== AOC6 (Allene-oxide cyclase), Glycine max [F6KBT6] ==

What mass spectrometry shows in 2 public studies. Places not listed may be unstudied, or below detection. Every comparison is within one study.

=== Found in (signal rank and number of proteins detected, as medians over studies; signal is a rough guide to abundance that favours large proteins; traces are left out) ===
leaf | #460 of 850 (1 study)
leaf (Glycine max with Tetranychus urticae) | #500 of 840 (1 study)
seed | #1700 of 3500 (1 study)

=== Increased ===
leaves of soybean plants (Glycine max) | Tetranychus urticae infestation (21 days) vs not infested | 2.8-fold (n=3)